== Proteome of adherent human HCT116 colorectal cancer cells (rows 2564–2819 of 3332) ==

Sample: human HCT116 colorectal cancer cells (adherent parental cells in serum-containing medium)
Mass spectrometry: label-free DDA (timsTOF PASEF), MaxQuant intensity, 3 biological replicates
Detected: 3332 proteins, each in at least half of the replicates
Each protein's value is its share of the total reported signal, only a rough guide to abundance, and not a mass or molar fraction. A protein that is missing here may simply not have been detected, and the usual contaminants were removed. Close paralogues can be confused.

2564. GLYR1 – Cytokine-like nuclear factor N-PAC [Q49A26] | 23 ppm
2565. GGCX – Vitamin K-dependent gamma-carboxylase [P38435] | 23 ppm
2566. CNPY3 – Protein canopy homolog 3 [Q9BT09] | 23 ppm
2567. ARHGAP29 – Rho GTPase-activating protein 29 [Q52LW3] | 23 ppm
2568. YTHDC1 – YTH domain-containing protein 1 [Q96MU7] | 23 ppm
2569. RAI14 – Ankycorbin [Q9P0K7] | 23 ppm
2570. MPRIP – Myosin phosphatase Rho-interacting protein [Q6WCQ1] | 23 ppm
2571. METTL1 – tRNA (guanine-N(7)-)-methyltransferase [Q9UBP6] | 23 ppm
2572. CNOT11 – CCR4-NOT transcription complex subunit 11 [Q9UKZ1] | 23 ppm
2573. ALKBH5 – RNA demethylase ALKBH5 [Q6P6C2] | 23 ppm
2574. RIOK1 – Serine/threonine-protein kinase RIO1 [Q9BRS2] | 23 ppm
2575. CENPV – Centromere protein V [Q7Z7K6] | 23 ppm
2576. CD151 – CD151 antigen [P48509] | 23 ppm
2577. TTC9C – Tetratricopeptide repeat protein 9C [Q8N5M4] | 23 ppm
2578. TTI1 – TELO2-interacting protein 1 homolog [O43156] | 23 ppm
2579. ISY1 – Pre-mRNA-splicing factor ISY1 homolog [Q9ULR0] | 23 ppm
2580. REEP5 – Receptor expression-enhancing protein 5 [Q00765] | 23 ppm
2581. ERCC2 – General transcription and DNA repair factor IIH helicase subunit XPD [P18074] | 23 ppm
2582. CASP6 – Caspase-6 [P55212] | 22 ppm
2583. DDRGK1 – DDRGK domain-containing protein 1 [Q96HY6] | 22 ppm
2584. SNAP23 – Synaptosomal-associated protein 23 [O00161] | 22 ppm
2585. VAV2 – Guanine nucleotide exchange factor VAV2 [P52735] | 22 ppm
2586. PLD3 – 5'-3' exonuclease PLD3 [Q8IV08] | 22 ppm
2587. RFC1 – Replication factor C subunit 1 [P35251] | 22 ppm
2588. GTF3C3 – General transcription factor 3C polypeptide 3 [Q9Y5Q9] | 22 ppm
2589. PRPF38B – Pre-mRNA-splicing factor 38B [Q5VTL8] | 22 ppm
2590. CHCHD6 – MICOS complex subunit MIC25 [Q9BRQ6] | 22 ppm
2591. INTS1 – Integrator complex subunit 1 [Q8N201] | 22 ppm
2592. TBCB – Tubulin-folding cofactor B [Q99426] | 22 ppm
2593. ARRB2 – Beta-arrestin-2 [P32121] | 22 ppm
2594. ITGB5 – Integrin beta-5 [P18084] | 22 ppm
2595. PURB – Transcriptional regulator protein Pur-beta [Q96QR8] | 22 ppm
2596. MINPP1 – Multiple inositol polyphosphate phosphatase 1 [Q9UNW1] | 22 ppm
2597. LUC7L – Putative RNA-binding protein Luc7-like 1 [Q9NQ29] | 22 ppm
2598. LRRC57 – Leucine-rich repeat-containing protein 57 [Q8N9N7] | 22 ppm
2599. TATDN1 – Deoxyribonuclease TATDN1 [Q6P1N9] | 22 ppm
2600. CHUK – Inhibitor of nuclear factor kappa-B kinase subunit alpha [O15111] | 22 ppm
2601. BAHCC1 – BAH and coiled-coil domain-containing protein 1 [Q9P281] | 22 ppm
2602. MAPKAPK3/MAPKAPK2 – MAP kinase-activated protein kinase 3 [Q16644] | 22 ppm
2603. ZMAT2 – Zinc finger matrin-type protein 2 [Q96NC0] | 22 ppm
2604. CASP7 – Caspase-7 [P55210] | 22 ppm
2605. DOHH – Deoxyhypusine hydroxylase [Q9BU89] | 22 ppm
2606. LAMTOR3 – Ragulator complex protein LAMTOR3 [Q9UHA4] | 22 ppm
2607. NHERF2 – Na(+)/H(+) exchange regulatory cofactor NHE-RF2 [Q15599] | 22 ppm
2608. FAM114A2 – Protein FAM114A2 [Q9NRY5] | 22 ppm
2609. VIRMA – Protein virilizer homolog [Q69YN4] | 22 ppm
2610. POLR2J/POLR2J3/POLR2J2 – DNA-directed RNA polymerase II subunit RPB11-a [P52435] | 22 ppm
2611. VPS4A – Vacuolar protein sorting-associated protein 4A [Q9UN37] | 22 ppm
2612. PPP3R1 – Calcineurin subunit B type 1 [P63098] | 22 ppm
2613. SRPRA – Signal recognition particle receptor subunit alpha [P08240] | 21 ppm
2614. ZC2HC1A – Zinc finger C2HC domain-containing protein 1A [Q96GY0] | 21 ppm
2615. PAXBP1 – PAX3- and PAX7-binding protein 1 [Q9Y5B6] | 21 ppm
2616. FBXO30 – F-box only protein 30 [Q8TB52] | 21 ppm
2617. CHAMP1 – Chromosome alignment-maintaining phosphoprotein 1 [Q96JM3] | 21 ppm
2618. NEMF – Ribosome quality control complex subunit NEMF [O60524] | 21 ppm
2619. RAB23 – Ras-related protein Rab-23 [Q9ULC3] | 21 ppm
2620. STK38L – Serine/threonine-protein kinase 38-like [Q9Y2H1] | 21 ppm
2621. DHX36 – ATP-dependent DNA/RNA helicase DHX36 [Q9H2U1] | 21 ppm
2622. RRAS – Ras-related protein R-Ras [P10301] | 21 ppm
2623. VPS28 – Vacuolar protein sorting-associated protein 28 homolog [Q9UK41] | 21 ppm
2624. SUMF2 – Inactive C-alpha-formylglycine-generating enzyme 2 [Q8NBJ7] | 21 ppm
2625. TTC27 – Tetratricopeptide repeat protein 27 [Q6P3X3] | 21 ppm
2626. UNC119B – Protein unc-119 homolog B [A6NIH7] | 21 ppm
2627. VANGL1 – Vang-like protein 1 [Q8TAA9] | 21 ppm
2628. IK – Protein Red [Q13123] | 21 ppm
2629. SCAF11 – Protein SCAF11 [Q99590] | 21 ppm
2630. DHX57 – Putative ATP-dependent RNA helicase DHX57 [Q6P158] | 21 ppm
2631. GSK3B – Glycogen synthase kinase-3 beta [P49841] | 21 ppm
2632. PCYT1A – Choline-phosphate cytidylyltransferase A [P49585] | 21 ppm
2633. ARMC6 – Armadillo repeat-containing protein 6 [Q6NXE6] | 21 ppm
2634. FBXL12 – F-box/LRR-repeat protein 12 [Q9NXK8] | 21 ppm
2635. SBF1 – Myotubularin-related protein 5 [O95248] | 21 ppm
2636. ASCC3 – Activating signal cointegrator 1 complex subunit 3 [Q8N3C0] | 21 ppm
2637. CCDC51 – Mitochondrial potassium channel [Q96ER9] | 21 ppm
2638. PBRM1 – Protein polybromo-1 [Q86U86] | 21 ppm
2639. SMG9 – Nonsense-mediated mRNA decay factor SMG9 [Q9H0W8] | 21 ppm
2640. PUM2 – Pumilio homolog 2 [Q8TB72] | 21 ppm
2641. FAM83H – Protein FAM83H [Q6ZRV2] | 21 ppm
2642. PAIP1 – Polyadenylate-binding protein-interacting protein 1 [Q9H074] | 21 ppm
2643. PON2 – Serum paraoxonase/arylesterase 2 [Q15165] | 21 ppm
2644. GUK1 – Guanylate kinase [Q16774] | 21 ppm
2645. ERCC3 – General transcription and DNA repair factor IIH helicase/translocase subunit XPB [P19447] | 21 ppm
2646. SH2D4A – SH2 domain-containing protein 4A [Q9H788] | 21 ppm
2647. FHIP2A – FHF complex subunit HOOK interacting protein 2A [Q5W0V3] | 21 ppm
2648. CETN2 – Centrin-2 [P41208] | 21 ppm
2649. SRR – Serine racemase [Q9GZT4] | 21 ppm
2650. DCTD – Deoxycytidylate deaminase [P32321] | 21 ppm
2651. PPP1R2B/PPP1R2 – Protein phosphatase inhibitor 2 family member B [Q6NXS1] | 21 ppm
2652. SP1 – Transcription factor Sp1 [P08047] | 21 ppm
2653. NME3 – Nucleoside diphosphate kinase 3 [Q13232] | 21 ppm
2654. MRPL14 – Large ribosomal subunit protein uL14m [Q6P1L8] | 21 ppm
2655. LANCL1 – Glutathione S-transferase LANCL1 [O43813] | 21 ppm
2656. ERLEC1 – Endoplasmic reticulum lectin 1 [Q96DZ1] | 21 ppm
2657. WDR89 – WD repeat-containing protein 89 [Q96FK6] | 20 ppm
2658. IFT27 – Intraflagellar transport protein 27 homolog [Q9BW83] | 20 ppm
2659. VIPAS39 – Spermatogenesis-defective protein 39 homolog [Q9H9C1] | 20 ppm
2660. POLD3 – DNA polymerase delta subunit 3 [Q15054] | 20 ppm
2661. DIAPH2 – Protein diaphanous homolog 2 [O60879] | 20 ppm
2662. COG1 – Conserved oligomeric Golgi complex subunit 1 [Q8WTW3] | 20 ppm
2663. SPRY4 – Protein sprouty homolog 4 [Q9C004] | 20 ppm
2664. EXOC3 – Exocyst complex component 3 [O60645] | 20 ppm
2665. MYO5A – Unconventional myosin-Va [Q9Y4I1] | 20 ppm
2666. IFI35 – Interferon-induced 35 kDa protein [P80217] | 20 ppm, found in 2 of 3
2667. STUB1 – E3 ubiquitin-protein ligase CHIP [Q9UNE7] | 20 ppm
2668. COG2 – Conserved oligomeric Golgi complex subunit 2 [Q14746] | 20 ppm
2669. BABAM1 – BRISC and BRCA1-A complex member 1 [Q9NWV8] | 20 ppm
2670. SAMHD1 – Deoxynucleoside triphosphate triphosphohydrolase SAMHD1 [Q9Y3Z3] | 20 ppm
2671. NGDN – Neuroguidin [Q8NEJ9] | 20 ppm
2672. CDA – Cytidine deaminase [P32320] | 20 ppm
2673. ARF5 – ADP-ribosylation factor 5 [P84085] | 20 ppm
2674. CCDC137 – Coiled-coil domain-containing protein 137 [Q6PK04] | 20 ppm
2675. FRG1 – Protein FRG1 [Q14331] | 20 ppm
2676. LEO1 – RNA polymerase-associated protein LEO1 [Q8WVC0] | 20 ppm
2677. AIFM2 – Ferroptosis suppressor protein 1 [Q9BRQ8] | 20 ppm
2678. MED15 – Mediator of RNA polymerase II transcription subunit 15 [Q96RN5] | 20 ppm
2679. CDK7 – Cyclin-dependent kinase 7 [P50613] | 20 ppm
2680. MCCC1 – Methylcrotonoyl-CoA carboxylase subunit alpha, mitochondrial [Q96RQ3] | 20 ppm
2681. ARL6IP5 – PRA1 family protein 3 [O75915] | 20 ppm
2682. DRG2 – Developmentally-regulated GTP-binding protein 2 [P55039] | 20 ppm
2683. GGA3 – ADP-ribosylation factor-binding protein GGA3 [Q9NZ52] | 20 ppm
2684. GTF2H3 – General transcription factor IIH subunit 3 [Q13889] | 20 ppm
2685. HIBADH – 3-hydroxyisobutyrate dehydrogenase, mitochondrial [P31937] | 20 ppm
2686. APPL1 – DCC-interacting protein 13-alpha [Q9UKG1] | 20 ppm
2687. CERS6 – Ceramide synthase 6 [Q6ZMG9] | 20 ppm
2688. NCAPD3 – Condensin-2 complex subunit D3 [P42695] | 20 ppm
2689. EVPL – Envoplakin [Q92817] | 20 ppm
2690. OCLN – Occludin [Q16625] | 20 ppm
2691. DHODH – Dihydroorotate dehydrogenase (quinone), mitochondrial [Q02127] | 20 ppm
2692. NOL8 – Nucleolar protein 8 [Q76FK4] | 20 ppm
2693. INTS11 – Integrator complex subunit 11 [Q5TA45] | 20 ppm
2694. ILKAP – Integrin-linked kinase-associated serine/threonine phosphatase 2C [Q9H0C8] | 20 ppm
2695. ACAP2 – Arf-GAP with coiled-coil, ANK repeat and PH domain-containing protein 2 [Q15057] | 20 ppm
2696. GMPPA – Mannose-1-phosphate guanylyltransferase regulatory subunit alpha [Q96IJ6] | 20 ppm
2697. KCTD5 – BTB/POZ domain-containing protein KCTD5 [Q9NXV2] | 19 ppm
2698. ARPC1A – Actin-related protein 2/3 complex subunit 1A [Q92747] | 19 ppm
2699. ZNF326 – DBIRD complex subunit ZNF326 [Q5BKZ1] | 19 ppm
2700. ERGIC1 – Endoplasmic reticulum-Golgi intermediate compartment protein 1 [Q969X5] | 19 ppm
2701. HRAS – GTPase HRas [P01112] | 19 ppm
2702. NOA1 – Nitric oxide-associated protein 1 [Q8NC60] | 19 ppm
2703. ZC3HC1 – Zinc finger C3HC-type protein 1 [Q86WB0] | 19 ppm
2704. TM9SF3 – Transmembrane 9 superfamily member 3 [Q9HD45] | 19 ppm
2705. MARK2 – Serine/threonine-protein kinase MARK2 [Q7KZI7] | 19 ppm
2706. PPM1D – Protein phosphatase 1D [O15297] | 19 ppm, found in 2 of 3
2707. CIRBP – Cold-inducible RNA-binding protein [Q14011] | 19 ppm
2708. MTMR1 – Phosphatidylinositol-3-phosphate phosphatase MTMR1 [Q13613] | 19 ppm
2709. SMYD5 – Protein-lysine N-trimethyltransferase SMYD5 [Q6GMV2] | 19 ppm
2710. SUCLA2 – Succinate--CoA ligase [ADP-forming] subunit beta, mitochondrial [Q9P2R7] | 19 ppm
2711. TSPAN6 – Tetraspanin-6 [O43657] | 19 ppm, found in 2 of 3
2712. EEFSEC – Selenocysteine-specific elongation factor [P57772] | 19 ppm
2713. TMEM165 – Putative divalent cation/proton antiporter TMEM165 [Q9HC07] | 19 ppm
2714. GSDMD – Gasdermin-D [P57764] | 19 ppm
2715. TUBGCP2 – Gamma-tubulin complex component 2 [Q9BSJ2] | 19 ppm
2716. RBFOX2/RBFOX1 – RNA binding protein fox-1 homolog 2 [O43251] | 19 ppm
2717. GET4 – Golgi to ER traffic protein 4 homolog [Q7L5D6] | 19 ppm, found in 2 of 3
2718. LTBP4 – Latent-transforming growth factor beta-binding protein 4 [Q8N2S1] | 19 ppm
2719. PPP2R5D/PPP2R5C – Serine/threonine-protein phosphatase 2A 56 kDa regulatory subunit delta isoform [Q14738] | 19 ppm
2720. EDC3 – Enhancer of mRNA-decapping protein 3 [Q96F86] | 19 ppm
2721. RNF7 – RING-box protein 2 [Q9UBF6] | 19 ppm
2722. RHOT1 – Mitochondrial Rho GTPase 1 [Q8IXI2] | 19 ppm
2723. HPF1 – Histone PARylation factor 1 [Q9NWY4] | 19 ppm
2724. EHMT1 – Histone-lysine N-methyltransferase EHMT1 [Q9H9B1] | 19 ppm
2725. RPRD2 – Regulation of nuclear pre-mRNA domain-containing protein 2 [Q5VT52] | 19 ppm
2726. MAP1S – Microtubule-associated protein 1S [Q66K74] | 19 ppm
2727. HDDC2 – 5'-deoxynucleotidase HDDC2 [Q7Z4H3] | 19 ppm
2728. NDUFB8 – NADH dehydrogenase [ubiquinone] 1 beta subcomplex subunit 8, mitochondrial [O95169] | 19 ppm
2729. F3 – Tissue factor [P13726] | 19 ppm
2730. PWP1 – Periodic tryptophan protein 1 homolog [Q13610] | 19 ppm
2731. URB2 – Unhealthy ribosome biogenesis protein 2 homolog [Q14146] | 19 ppm
2732. BIRC6 – Dual E2 ubiquitin-conjugating enzyme/E3 ubiquitin-protein ligase BIRC6 [Q9NR09] | 18 ppm
2733. PRIM2 – DNA primase large subunit [P49643] | 18 ppm
2734. ALDH16A1 – Aldehyde dehydrogenase family 16 member A1 [Q8IZ83] | 18 ppm
2735. PPIL2 – RING-type E3 ubiquitin-protein ligase PPIL2 [Q13356] | 18 ppm
2736. MID1 – E3 ubiquitin-protein ligase Midline-1 [O15344] | 18 ppm
2737. CHD2 – Chromodomain-helicase-DNA-binding protein 2 [O14647] | 18 ppm
2738. DHCR24 – Delta(24)-sterol reductase [Q15392] | 18 ppm
2739. RINL – Ras and Rab interactor-like protein [Q6ZS11] | 18 ppm
2740. DTD1 – D-aminoacyl-tRNA deacylase 1 [Q8TEA8] | 18 ppm
2741. CDKN2AIP – CDKN2A-interacting protein [Q9NXV6] | 18 ppm
2742. RNF114 – E3 ubiquitin-protein ligase RNF114 [Q9Y508] | 18 ppm
2743. HMBS – Porphobilinogen deaminase [P08397] | 18 ppm
2744. GEMIN2 – Gem-associated protein 2 [O14893] | 18 ppm
2745. NUFIP2 – FMR1-interacting protein NUFIP2 [Q7Z417] | 18 ppm, found in 2 of 3
2746. RSBN1 – Lysine-specific demethylase 9 [Q5VWQ0] | 18 ppm
2747. STX7 – Syntaxin-7 [O15400] | 18 ppm
2748. PM20D2 – Xaa-Arg dipeptidase [Q8IYS1] | 18 ppm, found in 2 of 3
2749. ARHGAP4 – Rho GTPase-activating protein 4 [P98171] | 18 ppm
2750. REPS1 – RalBP1-associated Eps domain-containing protein 1 [Q96D71] | 18 ppm
2751. HSD17B7 – 3-keto-steroid reductase/17-beta-hydroxysteroid dehydrogenase 7 [P56937] | 18 ppm
2752. SYAP1 – Synapse-associated protein 1 [Q96A49] | 18 ppm
2753. CAMK2G/CAMK2B – Calcium/calmodulin-dependent protein kinase type II subunit gamma [Q13555] | 18 ppm
2754. SLC25A24 – Mitochondrial adenyl nucleotide antiporter SLC25A24 [Q6NUK1] | 18 ppm
2755. SEPTIN6 – Septin-6 [Q14141] | 18 ppm
2756. BCAS3 – BCAS3 microtubule associated cell migration factor [Q9H6U6] | 18 ppm
2757. ATXN7L3B – Ataxin-7-like protein 3B [Q96GX2] | 18 ppm
2758. SSU72 – RNA polymerase II subunit A C-terminal domain phosphatase SSU72 [Q9NP77] | 18 ppm
2759. FNBP1L – Formin-binding protein 1-like [Q5T0N5] | 18 ppm
2760. BAZ1A – Bromodomain adjacent to zinc finger domain protein 1A [Q9NRL2] | 18 ppm, found in 2 of 3
2761. ERGIC3 – Endoplasmic reticulum-Golgi intermediate compartment protein 3 [Q9Y282] | 18 ppm
2762. UPF2 – Regulator of nonsense transcripts 2 [Q9HAU5] | 18 ppm
2763. TJP2 – Tight junction protein 2 [Q9UDY2] | 18 ppm
2764. IFT25 – Intraflagellar transport protein 25 homolog [Q9Y547] | 18 ppm
2765. ARMCX3 – Armadillo repeat-containing X-linked protein 3 [Q9UH62] | 18 ppm
2766. CMAS – N-acylneuraminate cytidylyltransferase [Q8NFW8] | 18 ppm
2767. DHX29 – ATP-dependent RNA helicase DHX29 [Q7Z478] | 18 ppm
2768. ITGAV – Integrin alpha-V [P06756] | 18 ppm, found in 2 of 3
2769. MYO9B – Unconventional myosin-IXb [Q13459] | 18 ppm, found in 2 of 3
2770. ATG5 – Autophagy protein 5 [Q9H1Y0] | 18 ppm
2771. PHF3 – PHD finger protein 3 [Q92576] | 18 ppm
2772. TMEM161A – Transmembrane protein 161A [Q9NX61] | 18 ppm
2773. MRPL48 – Large ribosomal subunit protein mL48 [Q96GC5] | 18 ppm
2774. BTAF1 – TATA-binding protein-associated factor 172 [O14981] | 17 ppm
2775. LSG1 – Large subunit GTPase 1 homolog [Q9H089] | 17 ppm
2776. SELENOF – Selenoprotein F [O60613] | 17 ppm
2777. ARFIP2 – Arfaptin-2 [P53365] | 17 ppm
2778. TRIP4 – Activating signal cointegrator 1 [Q15650] | 17 ppm
2779. PPT1 – Palmitoyl-protein thioesterase 1 [P50897] | 17 ppm
2780. SCAMP1 – Secretory carrier-associated membrane protein 1 [O15126] | 17 ppm, found in 2 of 3
2781. NDUFA13 – NADH dehydrogenase [ubiquinone] 1 alpha subcomplex subunit 13 [Q9P0J0] | 17 ppm
2782. MACROH2A2 – Core histone macro-H2A.2 [Q9P0M6] | 17 ppm
2783. RAB5A – Ras-related protein Rab-5A [P20339] | 17 ppm
2784. EXOC5 – Exocyst complex component 5 [O00471] | 17 ppm
2785. FASTKD5 – FAST kinase domain-containing protein 5, mitochondrial [Q7L8L6] | 17 ppm
2786. C9orf78 – Splicing factor C9orf78 [Q9NZ63] | 17 ppm
2787. CHMP1A – Charged multivesicular body protein 1a [Q9HD42] | 17 ppm
2788. BAG5 – BAG family molecular chaperone regulator 5 [Q9UL15] | 17 ppm
2789. ORC2 – Origin recognition complex subunit 2 [Q13416] | 17 ppm
2790. XPC – DNA repair protein complementing XP-C cells [Q01831] | 17 ppm
2791. HSBP1 – Heat shock factor-binding protein 1 [O75506] | 17 ppm
2792. SERINC1 – Serine incorporator 1 [Q9NRX5] | 17 ppm
2793. SPECC1L – Cytospin-A [Q69YQ0] | 17 ppm
2794. LRCH1 – Leucine-rich repeat and calponin homology domain-containing protein 1 [Q9Y2L9] | 17 ppm
2795. RBM19 – Probable RNA-binding protein 19 [Q9Y4C8] | 17 ppm
2796. SUPV3L1 – ATP-dependent RNA helicase SUPV3L1, mitochondrial [Q8IYB8] | 17 ppm
2797. TBC1D10B – TBC1 domain family member 10B [Q4KMP7] | 17 ppm
2798. RBBP5 – Retinoblastoma-binding protein 5 [Q15291] | 17 ppm
2799. DNAJA4 – DnaJ homolog subfamily A member 4 [Q8WW22] | 17 ppm
2800. PEA15 – Astrocytic phosphoprotein PEA-15 [Q15121] | 17 ppm
2801. CCZ1/CCZ1B – Vacuolar fusion protein CCZ1 homolog [P86791] | 17 ppm
2802. SIRT1 – NAD-dependent protein deacetylase sirtuin-1 [Q96EB6] | 17 ppm
2803. RPP40 – Ribonuclease P protein subunit p40 [O75818] | 17 ppm
2804. THNSL1 – Threonine synthase-like 1 [Q8IYQ7] | 17 ppm
2805. POLR3E – DNA-directed RNA polymerase III subunit RPC5 [Q9NVU0] | 17 ppm
2806. LAMC1 – Laminin subunit gamma-1 [P11047] | 17 ppm
2807. FARP1 – FERM, ARHGEF and pleckstrin domain-containing protein 1 [Q9Y4F1] | 17 ppm
2808. SNX27 – Sorting nexin-27 [Q96L92] | 17 ppm
2809. ATP1B1 – Sodium/potassium-transporting ATPase subunit beta-1 [P05026] | 17 ppm
2810. MTUS1 – Microtubule-associated tumor suppressor 1 [Q9ULD2] | 17 ppm
2811. GOLGA4 – Golgin subfamily A member 4 [Q13439] | 17 ppm
2812. SLC25A13 – Electrogenic aspartate/glutamate antiporter SLC25A13, mitochondrial [Q9UJS0] | 17 ppm
2813. ASL – Argininosuccinate lyase [P04424] | 17 ppm
2814. ABI1 – Abl interactor 1 [Q8IZP0] | 17 ppm
2815. TTC38 – Tetratricopeptide repeat protein 38 [Q5R3I4] | 17 ppm
2816. UFC1 – Ubiquitin-fold modifier-conjugating enzyme 1 [Q9Y3C8] | 17 ppm
2817. SMYD3 – Histone-lysine N-methyltransferase SMYD3 [Q9H7B4] | 16 ppm
2818. RPS6KB1 – Ribosomal protein S6 kinase beta-1 [P23443] | 16 ppm
2819. POGZ – Pogo transposable element with ZNF domain [Q7Z3K3] | 16 ppm